== Caenorhabditis elegans cpt-5 (Carn_acyltransf domain-containing protein) ==

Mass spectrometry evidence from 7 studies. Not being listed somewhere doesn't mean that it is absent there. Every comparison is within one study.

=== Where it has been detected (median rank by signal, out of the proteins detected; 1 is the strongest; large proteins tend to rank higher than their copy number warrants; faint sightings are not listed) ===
intestine | #1100 of 2100 (1 study)
young adult | #2100 of 5400 (1 study)
whole organism | #3200 of 5300 (1 study)
whole animal | #4100 of 6000 (1 study)

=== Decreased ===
UV-B (60 mJ/cm2, 6 h) vs mock treatment — whole L1 larvae of Caenorhabditis elegans (wild type N2) — 2.5x (n=5)
UV-B (60 mJ/cm2, 6 h) vs mock treatment — whole L1 larvae of Caenorhabditis elegans lin-52(n771) mutants — 1.9x (n=5)
day 6 vs day 0, wild type — insoluble protein aggregates from Caenorhabditis elegans — 20x (n=3)
ufd-3 mutant vs wild type — whole Caenorhabditis elegans worms — 4.1x (n=3)
tif-1A RNAi vs control RNAi at adult day 12 — whole adult Caenorhabditis elegans worms fed E. coli HT115 — 1.9x (n=5)

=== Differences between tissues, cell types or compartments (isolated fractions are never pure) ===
gonad vs intestine, single-worm tissue — Caenorhabditis elegans — quantified only in intestine, 1 worm (n=6)
gonad vs intestine, tissue pooled from five worms — Caenorhabditis elegans — quantified only in intestine, 5 worms (n=4)
gonad vs intestine — Caenorhabditis elegans — quantified only in intestine (n=3)